Proteins in serum-free culture supernatant of mouse MC38 colon adenocarcinoma cells without doxycycline (1 to 292 of 1755)

Mouse MC38 colon adenocarcinoma cells carrying a doxycycline-inducible shRNA against a KDEL receptor were kept for 24 h in serum-free OptiMEM with insulin, transferrin and selenium, without doxycycline, so the shRNA was not switched on. The culture supernatant was concentrated and its proteins identified. KDEL receptors bring endoplasmic reticulum resident proteins that carry a C-terminal KDEL signal back from the Golgi, which stops them being secreted. This uninduced supernatant is the baseline against which the effect of receptor knockdown on secretion is judged.

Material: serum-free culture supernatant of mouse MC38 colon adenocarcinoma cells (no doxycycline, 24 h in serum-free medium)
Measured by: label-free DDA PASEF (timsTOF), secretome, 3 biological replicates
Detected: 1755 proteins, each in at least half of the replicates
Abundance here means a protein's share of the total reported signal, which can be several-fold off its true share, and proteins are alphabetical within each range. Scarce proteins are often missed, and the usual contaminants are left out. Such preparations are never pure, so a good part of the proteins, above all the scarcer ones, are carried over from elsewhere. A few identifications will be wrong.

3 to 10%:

| symbol | protein |
| --- | --- |
| Spp1 | Osteopontin |

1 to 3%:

| gene | description |
| --- | --- |
| Actg1 | Actin, cytoplasmic 2 |
| Eno1 | Alpha-enolase |
| Hspa8 | Heat shock cognate 71 kDa protein |
| Lgals1 | Galectin-1 |
| Pgk1 | Phosphoglycerate kinase 1 |
| Pkm | Pyruvate kinase PKM |
| Ppia | Peptidyl-prolyl cis-trans isomerase A |
| Syncrip | Heterogeneous nuclear ribonucleoprotein Q |

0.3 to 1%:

| gene name | description |
| --- | --- |
| Asah1 | Acid ceramidase |
| Cacybp | Calcyclin-binding protein |
| Cct5 | T-complex protein 1 subunit epsilon |
| Cdc42 | Cell division control protein 42 homolog |
| Cemip2 | Cell surface hyaluronidase |
| Cfl1 | Cofilin-1 |
| Col6a1 | Collagen alpha-1(VI) chain |
| Ctsb | Cathepsin B |
| Eef2 | Elongation factor 2 |
| Fdps | Farnesyl pyrophosphate synthase |
| Fn1 | Fibronectin |
| Galnt2 | Polypeptide N-acetylgalactosaminyltransferase 2 |
| Gapdh | Glyceraldehyde-3-phosphate dehydrogenase |
| Grn | Progranulin |
| Gstp1 | Glutathione S-transferase P 1 |
| H2ac20 | Histone H2A type 2-C |
| Hmgb1 | High mobility group protein B1 |
| Hmgb2 | High mobility group protein B2 |
| Hnrnpa1 | Heterogeneous nuclear ribonucleoprotein A1 |
| Hnrnpa2b1 | Heterogeneous nuclear ribonucleoproteins A2/B1 |
| Hnrnpk | Heterogeneous nuclear ribonucleoprotein K |
| Hsp90aa1 | Heat shock protein HSP 90-alpha |
| Hsp90ab1 | Heat shock protein HSP 90-beta |
| Ifi30 | Gamma-interferon-inducible lysosomal thiol reductase |
| Ldha | L-lactate dehydrogenase A chain |
| Lgals3 | Galectin-3 |
| Matn2 | Matrilin-2 |
| Mif | Macrophage migration inhibitory factor |
| Nap1l1 | Nucleosome assembly protein 1-like 1 |
| Ncl | Nucleolin |
| Nme2 | Nucleoside diphosphate kinase B |
| Nucb1 | Nucleobindin-1 |
| Pfn1 | Profilin-1 |
| Pgam1 | Phosphoglycerate mutase 1 |
| Plec | Plectin |
| Prdx1 | Peroxiredoxin-1 |
| Prl2c2 | Prolactin-2C2 |
| Psap | Prosaposin |
| Ptma | Prothymosin alpha |
| Serpinh1 | Serpin H1 |
| Sfpq | Splicing factor, proline- and glutamine-rich |
| Tkt | Transketolase |
| Tmsb10 | Thymosin beta-10 |
| Tpi1 | Triosephosphate isomerase |
| Tpm1 | Tropomyosin alpha-1 chain |
| Txn | Thioredoxin |
| Vcp | Transitional endoplasmic reticulum ATPase |
| Vim | Vimentin |
| Ywhae | 14-3-3 protein epsilon |
| Ywhaz | 14-3-3 protein zeta/delta |

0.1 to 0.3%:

| gene | protein name |
| --- | --- |
| Acly | ATP-citrate synthase |
| Actn1 | Alpha-actinin-1 |
| Aebp1 | Adipocyte enhancer-binding protein 1 |
| Akr1a1 | Aldo-keto reductase family 1 member A1 |
| Akr1b1 | Aldo-keto reductase family 1 member B1 |
| Aldoa | Fructose-bisphosphate aldolase A |
| Apip | Methylthioribulose-1-phosphate dehydratase |
| App | Amyloid-beta precursor protein |
| Arhgdia | Rho GDP-dissociation inhibitor 1 |
| Asns | Asparagine synthetase [glutamine-hydrolyzing] |
| Atic | Bifunctional purine biosynthesis protein ATIC |
| Atp6ap1 | V-type proton ATPase subunit S1 |
| C3 | Complement C3 |
| Cct2 | T-complex protein 1 subunit beta |
| Cct3 | T-complex protein 1 subunit gamma |
| Cct6a | T-complex protein 1 subunit zeta |
| Cct7 | T-complex protein 1 subunit eta |
| Cd44 | CD44 antigen |
| Chordc1 | Cysteine and histidine-rich domain-containing protein 1 |
| Clic4 | Chloride intracellular channel protein 4 |
| Clstn1 | Calsyntenin-1 |
| Cltc | Clathrin heavy chain 1 |
| Clu | Clusterin |
| Cnbp | CCHC-type zinc finger nucleic acid binding protein |
| Cpe | Carboxypeptidase E |
| Creg1 | Protein CREG1 |
| Cse1l | Exportin-2 |
| Cst3 | Cystatin-C |
| Ctsa | Lysosomal protective protein |
| Ctsd | Cathepsin D |
| Ctsl | Procathepsin L |
| Ctsz | Cathepsin Z |
| Dag1 | Dystroglycan 1 |
| Ddb1 | DNA damage-binding protein 1 |
| Dnajc8 | DnaJ homolog subfamily C member 8 |
| Eef1a1 | Elongation factor 1-alpha 1 |
| Eef1b | Elongation factor 1-beta |
| Eef1d | Elongation factor 1-delta |
| Eef1g | Elongation factor 1-gamma |
| Eif2s2 | Eukaryotic translation initiation factor 2 subunit 2 |
| Eif3a | Eukaryotic translation initiation factor 3 subunit A |
| Eif3g | Eukaryotic translation initiation factor 3 subunit G |
| Eif4b | Eukaryotic translation initiation factor 4B |
| Eif5a | Eukaryotic translation initiation factor 5A-1 |
| Ensa | Alpha-endosulfine |
| Ezr | Ezrin |
| Fasn | Fatty acid synthase |
| Fkbp1a | Peptidyl-prolyl cis-trans isomerase FKBP1A |
| Flna | Filamin-A |
| Fscn1 | Fascin |
| Fstl1 | Follistatin-related protein 1 |
| Fus | RNA-binding protein FUS |
| Gaa | Lysosomal alpha-glucosidase |
| Gdi2 | Rab GDP dissociation inhibitor beta |
| Gpc1 | Glypican-1 |
| Gpi | Glucose-6-phosphate isomerase |
| Grem1 | Gremlin-1 |
| Gusb | Beta-glucuronidase |
| H2-K1 | H-2 class I histocompatibility antigen, K-B alpha chain |
| H2bc14 | Histone H2B type 1-M |
| Hexb | Beta-hexosaminidase subunit beta |
| Hint1 | Adenosine 5'-monophosphoramidase HINT1 |
| Hmga1 | High mobility group protein HMG-I/HMG-Y |
| Hnrnpa3 | Heterogeneous nuclear ribonucleoprotein A3 |
| Hnrnpab | Heterogeneous nuclear ribonucleoprotein A/B |
| Hnrnpd | Heterogeneous nuclear ribonucleoprotein D0 |
| Hnrnpf | Heterogeneous nuclear ribonucleoprotein F |
| Hspa4 | Heat shock 70 kDa protein 4 |
| Hspa5 | Endoplasmic reticulum chaperone BiP |
| Hsph1 | Heat shock protein 105 kDa |
| Ifitm3 | Interferon-induced transmembrane protein 3 |
| Igfbp4 | Insulin-like growth factor-binding protein 4 |
| Ipo7 | Importin-7 |
| Kpna2 | Importin subunit alpha-1 |
| Kpnb1 | Importin subunit beta-1 |
| Lama5 | Laminin subunit alpha-5 |
| Ldlr | Low-density lipoprotein receptor |
| Lrrc47 | Leucine-rich repeat-containing protein 47 |
| Lsm5 | U6 snRNA-associated Sm-like protein LSm5 |
| Ltbp4 | Latent-transforming growth factor beta-binding protein 4 |
| Msn | Moesin |
| Mtap | S-methyl-5'-thioadenosine phosphorylase |
| Myh9 | Myosin-9 |
| Naa25 | N-alpha-acetyltransferase 25, NatB auxiliary subunit |
| Nasp | Nuclear autoantigenic sperm protein |
| Nolc1 | Nucleolar and coiled-body phosphoprotein 1 |
| Nucks1 | Nuclear ubiquitous casein and cyclin-dependent kinase substrate 1 |
| Pa2g4 | Proliferation-associated protein 2G4 |
| Paics | Bifunctional phosphoribosylaminoimidazole carboxylase/phosphoribosylaminoimidazole succinocarboxamide synthetase |
| Pcna | Proliferating cell nuclear antigen |
| Pcolce | Procollagen C-endopeptidase enhancer 1 |
| Phgdh | D-3-phosphoglycerate dehydrogenase |
| Pls3 | Plastin-3 |
| Ppa1 | Inorganic pyrophosphatase |
| Ppid | Peptidyl-prolyl cis-trans isomerase D |
| Ppp2r1a | Serine/threonine-protein phosphatase 2A 65 kDa regulatory subunit A alpha isoform |
| Ppp6r3 | Serine/threonine-protein phosphatase 6 regulatory subunit 3 |
| Prdx2 | Peroxiredoxin-2 |
| Prdx6 | Peroxiredoxin-6 |
| Prpf19 | Pre-mRNA-processing factor 19 |
| Psmb2 | Proteasome subunit beta type-2 |
| Psmb3 | Proteasome subunit beta type-3 |
| Pxdn | Peroxidasin homolog |
| Rack1 | Small ribosomal subunit protein RACK1 |
| Ranbp1 | Ran-specific GTPase-activating protein |
| Rhoa | Transforming protein RhoA |
| Rpl12 | Large ribosomal subunit protein uL11 |
| Rplp2 | Large ribosomal subunit protein P2 |
| Rps21 | Small ribosomal subunit protein eS21 |
| Rps28 | Small ribosomal subunit protein eS28 |
| Rps3 | Small ribosomal subunit protein uS3 |
| Rps3a | Small ribosomal subunit protein eS1 |
| Rps7 | Small ribosomal subunit protein eS7 |
| Rufy1 | RUN and FYVE domain-containing protein 1 |
| Scpep1 | Retinoid-inducible serine carboxypeptidase |
| Sdc4 | Syndecan-4 |
| Sdf4 | 45 kDa calcium-binding protein |
| Septin2 | Septin-2 |
| Serbp1 | SERPINE1 mRNA-binding protein 1 |
| Serpinb6 | Serpin B6 |
| Stip1 | Stress-induced-phosphoprotein 1 |
| Strap | Serine-threonine kinase receptor-associated protein |
| Tagln2 | Transgelin-2 |
| Taldo1 | Transaldolase |
| Tcp1 | T-complex protein 1 subunit alpha |
| Thbs2 | Thrombospondin-2 |
| Timp1 | Metalloproteinase inhibitor 1 |
| Timp2 | Metalloproteinase inhibitor 2 |
| Tpp1 | Tripeptidyl-peptidase 1 |
| Trim28 | Transcription intermediary factor 1-beta |
| Tuba1b | Tubulin alpha-1B chain |
| Tubb5 | Tubulin beta-5 chain |
| Ugp2 | UTP--glucose-1-phosphate uridylyltransferase |
| Vars1 | Valine--tRNA ligase |
| Ybx1 | Y-box-binding protein 1 |
| Ywhab | 14-3-3 protein beta/alpha |
| Ywhaq | 14-3-3 protein theta |
| Znf622 | Cytoplasmic 60S subunit biogenesis factor ZNF622 |

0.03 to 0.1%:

| symbol | protein name |
| --- | --- |
| Aars1 | Alanine--tRNA ligase, cytoplasmic |
| Abracl | Costars family protein ABRACL |
| Actn4 | Alpha-actinin-4 |
| Adam10 | Disintegrin and metalloproteinase domain-containing protein 10 |
| Ahcy | Adenosylhomocysteinase |
| Anxa1 | Annexin A1 |
| Apex1 | DNA repair nuclease/redox regulator APEX1 |
| Arpc1b | Actin-related protein 2/3 complex subunit 1B |
| Atp6ap2 | Renin receptor |
| Bpnt1 | 3'(2'),5'-bisphosphate nucleotidase 1 |
| Cand1 | Cullin-associated NEDD8-dissociated protein 1 |
| Cdc37 | Hsp90 co-chaperone Cdc37 |
| Ckap5 | Cytoskeleton-associated protein 5 |
| Col1a1 | Collagen alpha-1(I) chain |
| Col3a1 | Collagen alpha-1(III) chain |
| Col5a1 | Collagen alpha-1(V) chain |
| Csf1 | Macrophage colony-stimulating factor 1 |
| Cxcl10 | C-X-C motif chemokine 10 |
| Dbi | Acyl-CoA-binding protein |
| Ddx19a | ATP-dependent RNA helicase DDX19A |
| Dnph1 | 5-hydroxymethyl-dUMP N-hydrolase |
| Dpysl2 | Dihydropyrimidinase-related protein 2 |
| Eif2a | Eukaryotic translation initiation factor 2A |
| Eif2s1 | Eukaryotic translation initiation factor 2 subunit 1 |
| Eif3b | Eukaryotic translation initiation factor 3 subunit B |
| Eif3h | Eukaryotic translation initiation factor 3 subunit H |
| Eif3i | Eukaryotic translation initiation factor 3 subunit I |
| Eif3l | Eukaryotic translation initiation factor 3 subunit L |
| Eif4a1 | Eukaryotic initiation factor 4A-I |
| Eif5 | Eukaryotic translation initiation factor 5 |
| Esd | S-formylglutathione hydrolase |
| Ewsr1 | RNA-binding protein EWS |
| Fbn1 | Fibrillin-1 |
| Fh | Fumarate hydratase, mitochondrial |
| Gars1 | Glycine--tRNA ligase |
| Gmfb | Glia maturation factor beta |
| Gsn | Gelsolin |
| Gsto1 | Glutathione S-transferase omega-1 |
| H2-D1 | H-2 class I histocompatibility antigen, D-B alpha chain |
| Hcfc1 | Host cell factor 1 |
| Hmgcs1 | Hydroxymethylglutaryl-CoA synthase, cytoplasmic |
| Idi1 | Isopentenyl-diphosphate Delta-isomerase 1 |
| Ipo5 | Importin-5 |
| Kars1 | Lysine--tRNA ligase |
| Khsrp | Far upstream element-binding protein 2 |
| Lamb1 | Laminin subunit beta-1 |
| Lamc1 | Laminin subunit gamma-1 |
| Man2b1 | Lysosomal alpha-mannosidase |
| Marcks | Myristoylated alanine-rich C-kinase substrate |
| Myl6 | Myosin light polypeptide 6 |
| Naca | Nascent polypeptide-associated complex subunit alpha, muscle-specific form |
| Npm1 | Nucleophosmin |
| Nqo1 | NAD(P)H dehydrogenase [quinone] 1 |
| Pabpc1 | Polyadenylate-binding protein 1 |
| Pdap1 | 28 kDa heat- and acid-stable phosphoprotein |
| Pdia3 | Protein disulfide-isomerase A3 |
| Pebp1 | Phosphatidylethanolamine-binding protein 1 |
| Pgd | 6-phosphogluconate dehydrogenase, decarboxylating |
| Pltp | Phospholipid transfer protein |
| Ppib | Peptidyl-prolyl cis-trans isomerase B |
| Prmt1 | Protein arginine N-methyltransferase 1 |
| Psma7 | Proteasome subunit alpha type-7 |
| Psmb7 | Proteasome subunit beta type-7 |
| Psmc3 | 26S proteasome regulatory subunit 6A |
| Puf60 | Poly(U)-binding-splicing factor PUF60 |
| Qsox1 | Sulfhydryl oxidase 1 |
| Rad23b | UV excision repair protein RAD23 homolog B |
| Ran | GTP-binding nuclear protein Ran |
| Rnaset2a | Ribonuclease T2-A |
| Rpl10a | Large ribosomal subunit protein uL1 |
| Rpl11 | Large ribosomal subunit protein uL5 |
| Rpl15 | Large ribosomal subunit protein eL15 |
| Rplp1 | Large ribosomal subunit protein P1 |
| Rps27a | Ubiquitin-ribosomal protein eS31 fusion protein |
| Rps4x | Small ribosomal subunit protein eS4 |
| Rpsa | Small ribosomal subunit protein uS2 |
| Sdcbp | Syntenin-1 |
| Septin7 | Septin-7 |
| Shmt1 | Serine hydroxymethyltransferase, cytosolic |
| Snd1 | Staphylococcal nuclease domain-containing protein 1 |
| Sparc | SPARC |
| Stmn1 | Stathmin |
| Tbca | Tubulin-specific chaperone A |
| Tpm4 | Tropomyosin alpha-4 chain |
| Tpt1 | Translationally-controlled tumor protein |
| Ttn | Titin |
| Uba1 | Ubiquitin-like modifier-activating enzyme 1 |
| Ube2l3 | Ubiquitin-conjugating enzyme E2 L3 |
| Uchl3 | Ubiquitin carboxyl-terminal hydrolase isozyme L3 |
| Uggt1 | UDP-glucose:glycoprotein glucosyltransferase 1 |
| Vat1 | Synaptic vesicle membrane protein VAT-1 homolog |
| Wars1 | Tryptophan--tRNA ligase, cytoplasmic |
| Wdr1 | WD repeat-containing protein 1 |
| Xrn2 | 5'-3' exoribonuclease 2 |
| Ywhah | 14-3-3 protein eta |

Osteopontin leads the list, and other secreted proteins such as galectin-1, progranulin, prosaposin, nucleobindin-1 and fibronectin rank high. Abundant cytosolic proteins, including glycolytic enzymes, HSC70, HSP90 and actin, are also prominent; they likely reach the medium through dying cells or vesicles rather than the secretory pathway. The values are shares of the total protein signal in this supernatant, not absolute amounts.